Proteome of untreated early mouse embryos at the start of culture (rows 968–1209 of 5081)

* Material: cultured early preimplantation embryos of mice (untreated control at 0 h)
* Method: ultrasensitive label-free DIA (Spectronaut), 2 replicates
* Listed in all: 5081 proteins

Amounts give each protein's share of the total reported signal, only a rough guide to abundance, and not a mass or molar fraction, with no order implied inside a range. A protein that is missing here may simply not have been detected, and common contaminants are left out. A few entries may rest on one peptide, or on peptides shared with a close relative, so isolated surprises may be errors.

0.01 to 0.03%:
* Active breakpoint cluster region-related protein (Abr)
* Cytosolic acyl coenzyme A thioester hydrolase (Acot7)
* Long-chain-fatty-acid--CoA ligase 6 (Acsl6)
* ADP-dependent glucokinase (Adpgk)
* Delta-aminolevulinic acid dehydratase (Alad)
* Actin-related protein 2/3 complex subunit 5-like protein (Arpc5l)
* ATP synthase F(0) complex subunit g, mitochondrial (Atp5mg)
* ATP synthase peripheral stalk subunit F6, mitochondrial (Atp5pf)
* V-type proton ATPase subunit D (Atp6v1d)
* V-type proton ATPase subunit E 1 (Atp6v1e1)
* Ataxin-2-like protein (Atxn2l)
* Baculoviral IAP repeat-containing protein 3 (Birc3)
* Calcyclin-binding protein (Cacybp)
* Calcium/calmodulin-dependent protein kinase type II subunit gamma (Camk2g)
* Calpain-1 catalytic subunit (Capn1)
* Coiled-coil and C2 domain-containing protein 1B (Cc2d1b)
* Coiled-coil domain-containing protein 117 (Ccdc117)
* Hsp90 co-chaperone Cdc37 (Cdc37)
* CUGBP Elav-like family member 1 (Celf1)
* Coiled-coil-helix-coiled-coil-helix domain-containing protein 2 (Chchd2)
* Charged multivesicular body protein 2a (Chmp2a)
* Charged multivesicular body protein 4b (Chmp4b)
* Protein CIP2A (Cip2a)
* Chloride intracellular channel protein 6 (Clic6)
* Cordon-bleu protein-like 1 (Cobll1)
* Coatomer subunit gamma-2 (Copg2)
* Coronin-1B (Coro1b)
* Protein disulfide isomerase Creld2 (Creld2)
* Casein kinase I isoform alpha (Csnk1a1)
* CTP synthase 2 (Ctps2)
* Cullin-4A (Cul4a)
* Cytochrome b5 type B (Cyb5b)
* Serine/threonine-protein kinase DCLK2 (Dclk2)
* Protein DDI1 homolog 2 (Ddi2)
* Probable ATP-dependent RNA helicase DDX17 (Ddx17)
* Probable ATP-dependent RNA helicase DDX5 (Ddx5)
* Disks large-associated protein 4 (Dlgap4)
* DnaJ homolog subfamily B member 11 (Dnajb11)
* DnaJ homolog subfamily B member 4 (Dnajb4)
* Dynamin-2 (Dnm2)
* Cytoplasmic dynein 1 light intermediate chain 1 (Dync1li1)
* Enoyl-CoA delta isomerase 1, mitochondrial (Eci1)
* Eukaryotic translation initiation factor 2A (Eif2a)
* Translation initiation factor eIF2B subunit delta (Eif2b4)
* Eukaryotic translation initiation factor 3 subunit B (Eif3b)
* Eukaryotic translation initiation factor 5A-1 (Eif5a)
* S-formylglutathione hydrolase (Esd)
* Extended synaptotagmin-1 (Esyt1)
* Phenylalanine--tRNA ligase beta subunit (Farsb)
* F-box only protein 38 (Fbxo38)
* FYVE, RhoGEF and PH domain-containing protein 4 (Fgd4)
* Pre-mRNA 3'-end-processing factor FIP1 (Fip1l1)
* Fibronectin type III and SPRY domain-containing protein 1 (Fsd1)
* Far upstream element-binding protein 1 (Fubp1)
* FAD-linked sulfhydryl oxidase ALR (Gfer)
* Elongation factor G, mitochondrial (Gfm1)
* Guanine nucleotide-binding protein G(s) subunit alpha isoforms short (Gnas)
* Eukaryotic peptide chain release factor GTP-binding subunit ERF3B (Gspt2)
* Iron-sulfur cluster co-chaperone protein HscB (Hscb)
* Ras GTPase-activating-like protein IQGAP1 (Iqgap1)
* Ras GTPase-activating-like protein IQGAP2 (Iqgap2)
* Iron-sulfur cluster assembly 1 homolog, mitochondrial (Isca1)
* Intersectin-1 (Itsn1)
* Kinesin-like protein KIF11 (Kif11)
* Kinesin-like protein KIF9 (Kif9)
* Ragulator complex protein LAMTOR1 (Lamtor1)
* Leucine--tRNA ligase, cytoplasmic (Lars1)
* DNA replication licensing factor MCM5 (Mcm5)
* Protein Mdm4 (Mdm4)
* MICOS complex subunit MIC13 (Micos13)
* Ubiquitin carboxyl-terminal hydrolase MINDY-1 (Mindy1)
* Cytochrome c oxidase subunit 1 (Mtco1)
* Phosphatidylinositol-3-phosphate phosphatase MTMR7 (Mtmr7)
* Exosome RNA helicase MTR4 (Mtrex)
* Metaxin-1 (Mtx1)
* N-alpha-acetyltransferase 16, NatA auxiliary subunit (Naa16)
* N-alpha-acetyltransferase 30 (Naa30)
* N-alpha-acetyltransferase 50 (Naa50)
* Nascent polypeptide-associated complex subunit alpha, muscle-specific form (Naca)
* NADH dehydrogenase [ubiquinone] 1 alpha subcomplex subunit 7 (Ndufa7)
* NADH dehydrogenase [ubiquinone] 1 beta subcomplex subunit 11, mitochondrial (Ndufb11)
* NADH dehydrogenase [ubiquinone] 1 beta subcomplex subunit 3 (Ndufb3)
* NADH dehydrogenase [ubiquinone] iron-sulfur protein 2, mitochondrial (Ndufs2)
* Nucleoside diphosphate kinase B (Nme2)
* NmrA-like family domain-containing protein 1 (Nmral1)
* Peroxisomal coenzyme A diphosphatase NUDT7 (Nudt7)
* Nuclear pore complex protein Nup214 (Nup214)
* Ornithine aminotransferase, mitochondrial (Oat)
* Obg-like ATPase 1 (Ola1)
* Oxysterol-binding protein 1 (Osbp)
* Otogelin (Otog)
* Mitochondrial import inner membrane translocase subunit TIM16 (Pam16)
* Protein mono-ADP-ribosyltransferase PARP12 (Parp12)
* Programmed cell death protein 2-like (Pdcd2l)
* [Pyruvate dehydrogenase (acetyl-transferring)] kinase isozyme 3, mitochondrial (Pdk3)
* PDZ and LIM domain protein 1 (Pdlim1)
* Phosphoglycerate mutase 1 (Pgam1)
* Phosphoglycerate kinase 2 (Pgk2)
* Glycerol-3-phosphate phosphatase (Pgp)
* 14 kDa phosphohistidine phosphatase (Phpt1)
* GPI-anchor transamidase component PIGS (Pigs)
* Phosphatidylinositol 3-kinase catalytic subunit type 3 (Pik3c3)
* Phosphatidylinositol 4,5-bisphosphate 3-kinase catalytic subunit delta isoform (Pik3cd)
* Protoporphyrinogen oxidase (Ppox)
* Serine/threonine-protein phosphatase 2A 56 kDa regulatory subunit gamma isoform (Ppp2r5c)
* Serine/threonine-protein phosphatase 4 regulatory subunit 1 (Ppp4r1)
* Protein regulator of cytokinesis 1 (Prc1)
* Protein kinase C delta type (Prkcd)
* Proteasome subunit alpha type-3 (Psma3)
* 26S proteasome regulatory subunit 10B (Psmc6)
* Prostaglandin reductase 1 (Ptgr1)
* Serine/threonine-protein phosphatase 2A activator (Ptpa)
* Ras-related protein Rab-22A (Rab22a)
* Ras-related protein Rab-4A (Rab4a)
* Ras-related protein Rab-5C (Rab5c)
* Geranylgeranyl transferase type-2 subunit alpha (Rabggta)
* Transforming protein RhoA (Rhoa)
* Rho-associated protein kinase 1 (Rock1)
* Replication protein A 70 kDa DNA-binding subunit (Rpa1)
* Large ribosomal subunit protein eL28 (Rpl28)
* Large ribosomal subunit protein uL29 (Rpl35)
* Large ribosomal subunit protein uL18 (Rpl5)
* Small ribosomal subunit protein eS17 (Rps17)
* SUMO-activating enzyme subunit 1 (Sae1)
* Secretory carrier-associated membrane protein 4 (Scamp4)
* Protein SEC13 homolog (Sec13)
* Endophilin-B2 (Sh3glb2)
* Solute carrier family 12 member 7 (Slc12a7)
* Solute carrier family 12 member 9 (Slc12a9)
* Probable RNA polymerase II nuclear localization protein SLC7A6OS (Slc7a6os)
* Sperm-associated antigen 1 (Spag1)
* Serine/arginine repetitive matrix protein 2 (Srrm2)
* Serine/arginine-rich splicing factor 4 (Srsf4)
* Serine/arginine-rich splicing factor 7 (Srsf7)
* Translocon-associated protein subunit alpha (Ssr1)
* StAR-related lipid transfer protein 13 (Stard13)
* Starch-binding domain-containing protein 1 (Stbd1)
* Stomatin (Stom)
* Stomatin-like protein 2, mitochondrial (Stoml2)
* Small ubiquitin-related modifier 1 (Sumo1)
* Synaptogyrin-3 (Syngr3)
* Synaptojanin-1 (Synj1)
* Transcription elongation factor A protein 1 (Tcea1)
* Dimethyladenosine transferase 1, mitochondrial (Tfb1m)
* Mitochondrial import receptor subunit TOM70 (Tomm70)
* Multifunctional methyltransferase subunit TRM112-like protein (Trmt112)
* Tetratricopeptide repeat protein 1 (Ttc1)
* Tetratricopeptide repeat protein 9C (Ttc9c)
* Ubiquitin-associated domain-containing protein 2 (Ubac2)
* Ubiquitin-like protein 4A (Ubl4a)
* Ubiquitin recognition factor in ER-associated degradation protein 1 (Ufd1)
* Versican core protein (Vcan)
* Wee1-like protein kinase 2 (Wee2)
* Exportin-7 (Xpo7)

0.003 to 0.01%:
* Aladin (Aaas)
* ATP-citrate synthase (Acly)
* Acyl-coenzyme A thioesterase 9, mitochondrial (Acot9)
* Aminoacyl tRNA synthase complex-interacting multifunctional protein 2 (Aimp2)
* Aldo-keto reductase family 1 member B7 (Akr1b7)
* Aldehyde dehydrogenase family 3 member A2 (Aldh3a2)
* Fructose-bisphosphate aldolase C (Aldoc)
* Acidic leucine-rich nuclear phosphoprotein 32 family member A (Anp32a)
* Rho GTPase-activating protein 1 (Arhgap1)
* Cingulin (Cgn)
* Coatomer subunit epsilon (Cope)
* COP9 signalosome complex subunit 5 (Cops5)
* Coatomer subunit zeta-1 (Copz1)
* Adapter molecule crk (Crk)
* Catenin alpha-1 (Ctnna1)
* DCN1-like protein 1 (Dcun1d1)
* Enoyl-CoA hydratase domain-containing protein 3, mitochondrial (Echdc3)
* Enoyl-CoA hydratase, mitochondrial (Echs1)
* Eukaryotic translation initiation factor 3 subunit C (Eif3c)
* Eukaryotic initiation factor 4A-II (Eif4a2)
* Electron transfer flavoprotein subunit alpha, mitochondrial (Etfa)
* Exocyst complex component 1 (Exoc1)
* Filamin A-interacting protein 1-like (Filip1l)
* Formin-like protein 3 (Fmnl3)
* Golgi to ER traffic protein 4 homolog (Get4)
* Glycine dehydrogenase (decarboxylating), mitochondrial (Gldc)
* Glutaredoxin-related protein 5, mitochondrial (Glrx5)
* Glutamate dehydrogenase 1, mitochondrial (Glud1)
* Guanine nucleotide-binding protein G(i) subunit alpha-3 (Gnai3)
* GPI-anchor transamidase component GPAA1 (Gpaa1)
* Glutathione reductase, mitochondrial (Gsr)
* 3-hydroxyisobutyrate dehydrogenase, mitochondrial (Hibadh)
* Abasic site processing protein HMCES (Hmces)
* High mobility group protein B1 (Hmgb1)
* Histone PARylation factor 1 (Hpf1)
* Insulin-degrading enzyme (Ide)
* Interferon-induced transmembrane protein 3 (Ifitm3)
* Phosphatidylinositide phosphatase SAC2 (Inpp5f)
* Potassium voltage-gated channel subfamily A member 10 (Kcna10)
* Kinesin-like protein KIF2A (Kif2a)
* Lysosomal-associated transmembrane protein 4B (Laptm4b)
* DNA ligase 1 (Lig1)
* Alpha-2-macroglobulin receptor-associated protein (Lrpap1)
* Protein LSM14 homolog A (Lsm14a)
* Calcium uptake protein 1, mitochondrial (Micu1)
* Mitochondrial fission regulator 1-like (Mtfr1l)
* Nicotinate phosphoribosyltransferase (Naprt)
* Protein NATD1 (Natd1)
* BOS complex subunit NCLN (Ncln)
* Protein NDRG4 (Ndrg4)
* NADH dehydrogenase [ubiquinone] 1 beta subcomplex subunit 10 (Ndufb10)
* NADH dehydrogenase [ubiquinone] flavoprotein 1, mitochondrial (Ndufv1)
* NACHT, LRR and PYD domains-containing protein 4C (Nlrp4c)
* NACHT, LRR and PYD domains-containing protein 9A (Nlrp9a)
* Polyadenylate-binding protein 2 (Pabpn1)
* Protein disulfide-isomerase A5 (Pdia5)
* Profilin-2 (Pfn2)
* Proteasome subunit beta type-1 (Psmb1)
* 26S proteasome non-ATPase regulatory subunit 13 (Psmd13)
* 26S proteasome non-ATPase regulatory subunit 14 (Psmd14)
* Ras-related protein Rab-9A (Rab9a)
* Mitochondrial Rho GTPase 2 (Rhot2)
* 2-iminobutanoate/2-iminopropanoate deaminase (Rida)
* E3 ubiquitin-protein ligase BRE1A (Rnf20)
* Large ribosomal subunit protein uL6 (Rpl9)
* Ras-related GTP-binding protein C (Rragc)
* SEC23-interacting protein (Sec23ip)
* Protein sel-1 homolog 1 (Sel1l)
* Nucleotide exchange factor SIL1 (Sil1)
* Ski oncogene (Ski)
* Mitochondrial dicarboxylate carrier (Slc25a10)
* Survival of motor neuron-related-splicing factor 30 (Smndc1)
* Small nuclear ribonucleoprotein Sm D3 (Snrpd3)
* Protein sprouty homolog 4 (Spry4)
* Tax1-binding protein 3 (Tax1bp3)
* Tudor domain-containing protein 1 (Tdrd1)
* Fructose-2,6-bisphosphatase TIGAR (Tigar)
* Mitochondrial import inner membrane translocase subunit TIM50 (Timm50)
* Mitochondrial import inner membrane translocase subunit Tim9 (Timm9)
* TRAF-type zinc finger domain-containing protein 1 (Trafd1)
* E3 ubiquitin-protein ligase TRIP12 (Trip12)
* Tetratricopeptide repeat protein 5 (Ttc5)
* Tubulin--tyrosine ligase-like protein 12 (Ttll12)
* Ubiquitin-conjugating enzyme E2 E3 (Ube2e3)
* Exportin-1 (Xpo1)
* Transcriptional coactivator YAP1 (Yap1)
* Y-box-binding protein 3 (Ybx3)
* Zinc finger SWIM domain-containing protein 3 (Zswim3)